Title: CBX3, Chromobox 3, Felis catus

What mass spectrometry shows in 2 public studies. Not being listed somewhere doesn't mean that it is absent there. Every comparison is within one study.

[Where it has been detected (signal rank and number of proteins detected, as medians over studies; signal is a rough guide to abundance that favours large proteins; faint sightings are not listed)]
* renal cortex	rank 1200 of 2600 (1 study)
* oocytes	rank 1500 of 3200 (1 study)
* renal medulla	rank 1500 of 2400 (1 study)